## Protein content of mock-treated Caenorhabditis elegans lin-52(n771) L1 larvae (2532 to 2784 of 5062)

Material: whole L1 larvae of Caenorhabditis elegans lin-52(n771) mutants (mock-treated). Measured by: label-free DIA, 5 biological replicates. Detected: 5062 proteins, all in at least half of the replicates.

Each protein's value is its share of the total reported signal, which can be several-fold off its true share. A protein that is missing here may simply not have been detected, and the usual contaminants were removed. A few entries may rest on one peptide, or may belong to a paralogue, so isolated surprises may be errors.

2532. dnj-14 – DNaJ domain (Prokaryotic heat shock protein)  42 ppm
2533. C39E9.11 – Proline-rich protein PRCC  42 ppm
2534. fkb-3 – Peptidylprolyl isomerase  42 ppm
2535. CELE_F25G6.9 – Signal recognition particle 14 kDa protein  42 ppm
2536. qns-1 – Glutamine-dependent NAD(+) synthetase  42 ppm
2537. CELE_T14B4.1 – tRNA/rRNA methyltransferase SpoU type domain-containing protein  42 ppm
2538. prx-5 – PeRoXisome assembly factor  42 ppm
2539. CELE_K11H12.8 – Secreted protein  42 ppm
2540. clh-1 – Chloride channel protein  42 ppm
2541. hut-1 – Yeast Homolog UDP-Gal Transporter  42 ppm
2542. ubc-15 – UBiquitin Conjugating enzyme  42 ppm
2543. rgs-3 – Regulator of G-protein signaling rgs-3  42 ppm
2544. CELE_F35E12.6 – CUB-like domain-containing protein  42 ppm
2545. bli-3 – Dual oxidase 1  42 ppm
2546. CELE_T26C5.3 – Acetyl-coenzyme A transporter 1  42 ppm
2547. C52D10.3 – DUF4140 domain-containing protein  42 ppm
2548. C50D2.8 – Luc7-like protein 3  42 ppm
2549. CELE_F32D1.7 – Protein lilliputian  42 ppm
2550. lin-54 – Protein lin-54  42 ppm
2551. cec-10 – C.Elegans Chromodomain protein  42 ppm
2552. CELE_Y73F8A.24 – General transcription factor IIH subunit 4  42 ppm
2553. CELE_F58G6.7 – Copper transport protein  42 ppm
2554. bcs-1 – BCS1 (Mitochondrial chaperone) homolog  42 ppm
2555. stn-2 – SynTrophiN  42 ppm
2556. tlk-1 – Tousled-Like Kinase  41 ppm
2557. CELE_T01G1.2 – Transmembrane protein  41 ppm
2558. CELE_T19B4.5 – Uncharacterized protein  41 ppm
2559. pdpr-1 – Pyruvate Dehydrogenase Phosphatase Regulatory subunit  41 ppm
2560. CELE_ZK287.1 – CRC domain-containing protein  41 ppm
2561. CELE_F29A7.4 – CB1 cannabinoid receptor-interacting protein 1  41 ppm
2562. CELE_H06H21.8 – CHK kinase-like domain-containing protein  41 ppm
2563. CELE_Y105E8A.25 – DH domain-containing protein  41 ppm
2564. pcp-2 – Prolyl Carboxy Peptidase like  41 ppm
2565. rsd-2 – RSD-2 domain-containing protein  41 ppm
2566. CELE_D1007.8 – Nucleic acid-binding, OB-fold protein  41 ppm
2567. ttr-44 – TransThyretin-Related family domain  41 ppm
2568. xpb-1 – XPB (Xeroderma Pigmentosum complementation group B) related  41 ppm
2569. klp-12 – Kinesin-like protein klp-12  41 ppm
2570. clp-4 – Calpain clp-4  41 ppm
2571. pqn-48 – Prion-like-(Q/N-rich)-domain-bearing protein  41 ppm
2572. nurf-1 – Nucleosome-remodeling factor subunit NURF301-like  41 ppm
2573. gtf-2H5 – General transcription and DNA repair factor IIH subunit TFB5  41 ppm
2574. CELE_F18E9.1 – ELM2 domain-containing protein  41 ppm
2575. CELE_R02F2.7 – Myb-binding protein 1A-like protein  41 ppm
2576. daf-3 – Smad protein daf-3  41 ppm
2577. eat-17 – Rab GTPase-activating protein eat-17  41 ppm
2578. chin-1 – CHImaeriN (Rac-GTPase-activating protein) homolog  41 ppm
2579. unc-61 – Septin  41 ppm
2580. parn-2 – PARN (Poly(A)-specific RiboNuclease) homolog  41 ppm
2581. C33G8.4 – Inhibitor_I29 domain-containing protein  41 ppm
2582. C43H6.3 – ANK_REP_REGION domain-containing protein  41 ppm
2583. wsp-1 – WASP (Actin cytoskeleton modulator) homolog  41 ppm
2584. madf-3 – MADF domain transcription factor  41 ppm
2585. hcp-1 – HoloCentric chromosome binding Protein  41 ppm
2586. CELE_F20G2.3 – CRAL-TRIO domain-containing protein  41 ppm
2587. CELE_Y54F10AR.2 – Mitochondrial genome maintenance exonuclease 1  41 ppm
2588. CELE_F47B8.3 – Glutaredoxin domain-containing protein  40 ppm
2589. ugt-13 – UDP-GlucuronosylTransferase  40 ppm
2590. CELE_ZK84.1 – Flocculation protein FLO11  40 ppm
2591. nlp-50 – Neuropeptide-Like Protein  40 ppm
2592. pis-1 – PIS (Pax-2, IA-1/6, Smad-2 interacting protein) homolog  40 ppm
2593. dnc-5 – DyNactin Complex component  40 ppm
2594. CELE_Y71F9AR.4 – BON domain-containing protein  40 ppm
2595. pgp-6 – P-GlycoProtein related  40 ppm
2596. ugt-16 – UDP-glucuronosyltransferase  40 ppm
2597. gem-4 – Gon-2 Extragenic Modifier  40 ppm
2598. vha-4 – V-type proton ATPase 21 kDa proteolipid subunit c''  40 ppm
2599. CELE_T05C3.6 – PLD phosphodiesterase domain-containing protein  40 ppm
2600. ttr-23 – TransThyretin-Related family domain  40 ppm
2601. aakb-1 – AMP-Activated Kinase Beta subunit  40 ppm
2602. mnat-1 – MNAT (Menage a trois) TFIIH subunit  40 ppm
2603. CELE_F35H10.6 – Spindle and kinetochore-associated protein 2  40 ppm
2604. CELE_F17B5.8 – Fuz_longin_1 domain-containing protein  40 ppm
2605. gst-11 – Glutathione S-Transferase  40 ppm
2606. mans-1 – alpha-1,2-Mannosidase  40 ppm
2607. CELE_ZC434.9 – ShKT domain-containing protein  40 ppm
2608. vps-25 – Related to yeast Vacuolar Protein Sorting factor  40 ppm
2609. hpo-27 – Maestro heat-like repeat-containing protein family member 1 homolog  40 ppm
2610. C40H1.7 – Fungal lipase-type domain-containing protein  40 ppm
2611. CELE_Y38C1AA.1 – Phospholipid/glycerol acyltransferase domain-containing protein  40 ppm
2612. CELE_Y75B8A.24 – 1-phosphatidylinositol 4-kinase  40 ppm
2613. gst-40 – Glutathione S-Transferase  40 ppm
2614. max-2 – Serine/threonine-protein kinase max-2  40 ppm
2615. sup-37 – SUPpressor  40 ppm
2616. unc-119 – Protein unc-119  40 ppm
2617. seu-1 – Protein seu-1  40 ppm
2618. hint-3 – HIstidiNe Triad nucleotide-binding protein  40 ppm
2619. CELE_T28H10.2 – ShKT domain-containing protein  40 ppm
2620. aka-1 – A Kinase Anchor protein  40 ppm
2621. CELE_Y48C3A.12 – Serine-rich adhesin for platelets  40 ppm
2622. CELE_R144.11 – DUF5683 domain-containing protein  40 ppm
2623. sdn-1 – Probable syndecan  40 ppm
2624. smg-8 – Nonsense-mediated mRNA decay factor SMG8  40 ppm
2625. C25H3.7 – GST_C_6 domain-containing protein  40 ppm
2626. sax-2 – Sensory AXon guidance  40 ppm
2627. ugt-12 – UDP-GlucuronosylTransferase  40 ppm
2628. C49C8.2 – TMhelix containing protein  40 ppm
2629. lon-1 – Protein lon-1  40 ppm
2630. CELE_F25B4.5 – Pre-mRNA-processing factor 39  40 ppm
2631. rnp-5 – RNP (RRM RNA binding domain) containing  39 ppm
2632. CELE_Y57G11C.31 – Nucleotide-diphospho-sugar transferase domain-containing protein  39 ppm
2633. CELE_Y49A10A.2 – Uncharacterized protein  39 ppm
2634. rsf-1 – Ras association domain-containing protein 1 homolog  39 ppm
2635. rme-4 – Receptor Mediated Endocytosis  39 ppm
2636. sul-2 – SULfatase domain protein  39 ppm
2637. smr-1 – SMN (Survival of Motor Neuron protein) Related  39 ppm
2638. maea-1 – MAEA (MAcrophage Erythroblast Attacher protein) homolog  39 ppm
2639. sec-22 – Yeast SEC homolog  39 ppm
2640. bcmo-2 – Beta-Carotene 15,15'-MonoOxygenase  39 ppm
2641. fbxa-65 – F-box A protein  39 ppm
2642. CELE_M01H9.3 – Expressed conserved protein  39 ppm
2643. CELE_ZC506.1 – alpha-1,2-Mannosidase  39 ppm
2644. ZK688.5 – Uncharacterized protein ZK688.5  39 ppm
2645. mrps-18a – Mitochondrial Ribosomal Protein, Small  39 ppm
2646. CELE_F41E7.1 – Cation/H+ exchanger transmembrane domain-containing protein  39 ppm
2647. afmd-2 – Alpha/beta hydrolase fold-3 domain-containing protein  39 ppm
2648. prp-38 – Yeast PRP (Splicing factor) related  39 ppm
2649. CELE_T21D12.12 – BPTI/Kunitz inhibitor domain-containing protein  39 ppm
2650. mrps-33 – Mitochondrial Ribosomal Protein, Small  39 ppm
2651. clec-4 – C-type LECtin  39 ppm
2652. CELE_F56C9.7 – DUF19 domain-containing protein  39 ppm
2653. C52A10.1 – Carboxylic ester hydrolase  39 ppm
2654. CELE_Y37E11AM.3 – 3-dehydrosphinganine reductase  39 ppm
2655. ugt-26 – UDP-glucuronosyltransferase  39 ppm
2656. B0334.4 – PRELI/MSF1 domain-containing protein  39 ppm
2657. tat-5 – Probable phospholipid-transporting ATPase tat-5  39 ppm
2658. nape-1 – N-acyl-phosphatidylethanolamine-hydrolyzing phospholipase D 1  39 ppm
2659. XG314 – DM13 domain-containing protein  39 ppm
2660. jac-1 – Juxtamembrane domain-associated catenin  39 ppm
2661. mog-3 – Masculinisation Of Germline  39 ppm
2662. CELE_F10E7.9 – Amino acid permease/ SLC12A domain-containing protein  39 ppm
2663. C15F1.1 – Uncharacterized protein  39 ppm
2664. CELE_F47B8.8 – Aminopeptidase N-like N-terminal domain-containing protein  39 ppm
2665. rabs-5 – RABenoSyn (Trafficking protein) homolog  39 ppm
2666. CELE_M106.7 – DNA-directed RNA polymerase III subunit RPC9  39 ppm
2667. B0024.10 – TUG ubiquitin-like domain-containing protein  39 ppm
2668. CELE_Y50D7A.3 – phosphorylase kinase  39 ppm
2669. CELE_T08B1.1 – Major facilitator superfamily (MFS) profile domain-containing protein  39 ppm
2670. ttc-7 – TeTratriCopeptide repeat domain protein related  38 ppm
2671. faah-4 – Monoglyceride lipase faah-4  38 ppm
2672. CELE_ZK899.1 – Uncharacterized protein  38 ppm
2673. CELE_T10B5.4 – aralkylamine N-acetyltransferase  38 ppm
2674. sma-9 – Transcription factor sma-9  38 ppm
2675. CELE_R02F11.3 – Cation efflux protein cytoplasmic domain-containing protein  38 ppm
2676. CELE_F25B4.7 – ADP/ATP translocase  38 ppm
2677. C17E4.6 – Vacuolar protein sorting-associated protein 72 homolog  38 ppm
2678. ugt-21 – UDP-glucuronosyltransferase  38 ppm
2679. CELE_F47E1.2 – Solute carrier organic anion transporter family member  38 ppm
2680. ugt-5 – UDP-glucuronosyltransferase  38 ppm
2681. ccnk-1 – Cyclin-like domain-containing protein  38 ppm
2682. ufd-3 – Ubiquitin fusion degradation protein 3 homolog  38 ppm
2683. CELE_Y87G2A.2 – Acyl-coenzyme A thioesterase 8  38 ppm
2684. plc-4 – Phosphoinositide phospholipase C  38 ppm
2685. CELE_T05C1.2 – Protease III  38 ppm
2686. set-16 – Histone-lysine N-methyltransferase  38 ppm
2687. CELE_F38B7.3 – PH domain-containing protein  38 ppm
2688. C06A1.2 – Transcellular chaperone signaling (X)cross tissue  38 ppm
2689. CELE_F10E9.11 – rRNA-processing protein FYV7  38 ppm
2690. cnt-1 – Arf-GAP with ANK repeat and PH domain-containing protein cnt-1  38 ppm
2691. ver-2 – Protein ver-2  38 ppm
2692. rpc-25 – RNA Polymerase, Class III (C)  38 ppm
2693. dhs-8 – DeHydrogenases, Short chain  38 ppm
2694. ugt-45 – UDP-GlucuronosylTransferase  38 ppm
2695. cle-1 – CoLlagen with Endostatin domain  38 ppm
2696. CELE_Y53C12A.3 – Protein YIPF  38 ppm
2697. saeg-1 – Suppressor of activated egl-4 protein 1  38 ppm
2698. CELE_T08G11.4 – Trimethylguanosine synthase  37 ppm
2699. tag-290 – BPTI/Kunitz inhibitor domain-containing protein  37 ppm
2700. CELE_T21C9.6 – Phosphoenolpyruvate synthase  37 ppm
2701. cyp-35c1 – CYtochrome P450 family  37 ppm
2702. C35D10.6 – NADP-dependent oxidoreductase domain-containing protein  37 ppm
2703. flap-1 – FLi1-Associated Protein homolog  37 ppm
2704. C09G4.4 – C09G4.4 protein  37 ppm
2705. tag-307 – ApaG domain-containing protein  37 ppm
2706. sao-1 – Suppressor of aph-1  37 ppm
2707. C05D9.9 – TransThyretin-Related family domain  37 ppm
2708. CELE_Y69A2AR.1 – Brix domain-containing protein  37 ppm
2709. drh-1 – Dicer Related Helicase  37 ppm
2710. CELE_F33A8.4 – CTCHY-type domain-containing protein  37 ppm
2711. brp-1 – Bypass of Response to Pheromone in yeast  37 ppm
2712. gst-30 – Glutathione S-Transferase  37 ppm
2713. mec-18 – AMP-binding domain-containing protein  37 ppm
2714. CELE_ZK856.16 – Ovule protein  37 ppm
2715. slc-25a42 – SLC (SoLute Carrier) homolog  37 ppm
2716. CELE_F40F4.7 – N-terminal methionine N(alpha)-acetyltransferase NatE  37 ppm
2717. CELE_Y94H6A.3 – PRP16  37 ppm
2718. bed-2 – BED-type zinc finger putative transcription factor  37 ppm
2719. CELE_R04F11.3 – DNA polymerase delta subunit 3  37 ppm
2720. lpr-5 – LiPocalin-Related protein  37 ppm
2721. CELE_H14N18.4 – Gamma-glutamyltranspeptidase 1  37 ppm
2722. trx-2 – Probable thioredoxin-2  37 ppm
2723. obr-3 – Oxysterol Binding protein (OSBP) Related  37 ppm
2724. CELE_R05D11.9 – Sphingomyelin phosphodiesterase 4  37 ppm
2725. col-98 – COLlagen  37 ppm
2726. mab-31 – Male abnormal protein mab-31  37 ppm
2727. gly-10 – Putative polypeptide N-acetylgalactosaminyltransferase 10  37 ppm
2728. tftc-3 – Transcription Factor ThreeC subunit (GTF3C homolog)  37 ppm
2729. alkb-8 – ALKylated DNA repair protein AlkB homolog  37 ppm
2730. CELE_ZK1010.2 – DUF155 domain-containing protein  37 ppm
2731. spp-1 – SaPosin-like Protein family  37 ppm
2732. CELE_T09F3.2 – Carrier protein (C2)  37 ppm
2733. CELE_F09F7.5 – CRIB domain-containing protein  37 ppm
2734. faah-6 – Fatty Acid Amide Hydrolase homolog  37 ppm
2735. dhhc-8 – Palmitoyltransferase  37 ppm
2736. CELE_W06E11.1 – RNB domain-containing protein  37 ppm
2737. CELE_T26A5.6 – UDENN domain-containing protein  37 ppm
2738. mig-2 – Rac-like GTPase  37 ppm
2739. bca-2 – Carbonic anhydrase  36 ppm
2740. tads-1 – Temporal Asymmetry between Division of Sister cells  36 ppm
2741. CELE_Y32B12B.2 – F-box domain-containing protein  36 ppm
2742. C33G3.5 – Dentin sialophosphoprotein-like  36 ppm
2743. CELE_F56G4.6 – Rod_C domain-containing protein  36 ppm
2744. let-504 – NF-kappa-B-activating protein C-terminal domain-containing protein  36 ppm
2745. CELE_T24H10.4 – Transmembrane protein 53  36 ppm
2746. CELE_F07A11.4 – Ubiquitin carboxyl-terminal hydrolase  36 ppm
2747. unc-82 – Protein kinase domain-containing protein  36 ppm
2748. CELE_Y60A3A.21 – Conserved secreted protein  36 ppm
2749. CELE_W08G11.3 – Trichohyalin  36 ppm
2750. C18E9.5 – Conserved domain protein  36 ppm
2751. pid-2 – Protein pid-2  36 ppm
2752. exc-7 – RRM domain-containing protein  36 ppm
2753. aqp-4 – AQuaPorin or aquaglyceroporin related  36 ppm
2754. daf-16 – Forkhead box protein O  36 ppm
2755. apb-3 – AP-3 complex subunit beta  36 ppm
2756. CELE_F19F10.3 – DUF4440 domain-containing protein  36 ppm
2757. C18F10.7 – Ankyrin repeat domain-containing protein  36 ppm
2758. srf-3 – UDP-galactose/UDP-N-acetylglucosamine transporter srf-3  36 ppm
2759. syg-2 – Synaptogenesis protein syg-2  36 ppm
2760. CELE_T02G6.1 – Uncharacterized protein  36 ppm
2761. scl-3 – SCP-Like extracellular protein  36 ppm
2762. cyp-33e1 – CYtochrome P450 family  36 ppm
2763. sec-12 – Yeast SEC homolog  36 ppm
2764. CELE_Y104H12D.2 – Piwi domain-containing protein  36 ppm
2765. exos-3 – EXOSome (Multiexonuclease complex) component  36 ppm
2766. osm-10 – Major sperm protein  36 ppm
2767. gst-41 – Glutathione S-Transferase  36 ppm
2768. CELE_K11D9.3 – Major facilitator superfamily (MFS) profile domain-containing protein  36 ppm
2769. vti-1 – VTI (Vesicle Transport through t-SNARE Interaction) homolog  36 ppm
2770. knl-3 – Kinetochore NuLl  36 ppm
2771. C17B7.2 – UPF0376 protein C17B7.2  36 ppm
2772. nbet-1 – BET1 homolog  36 ppm
2773. ddo-1 – D-aspartate oxidase 1  36 ppm
2774. CELE_F25B4.8 – CENP-V/GFA domain-containing protein  36 ppm
2775. CELE_W02H5.8 – Triokinase/FMN cyclase  36 ppm
2776. CELE_ZC443.1 – NADP-dependent oxidoreductase domain-containing protein  35 ppm
2777. ptr-24 – PaTched Related family  35 ppm
2778. lron-8 – ELRR (Extracellular Leucine-Rich Repeat) ONly  35 ppm
2779. C30F2.3 – Intrinsically Disordered Protein, expressed in Pharynx  35 ppm
2780. nstp-5 – Nucleotide Sugar TransPorter family  35 ppm
2781. denn-4 – DENN domain type RAB GEF  35 ppm
2782. pgp-8 – P-GlycoProtein related  35 ppm
2783. casy-1 – Calsyntenin-1  35 ppm
2784. arid-1 – AT-rich interactive domain-containing protein arid-1  35 ppm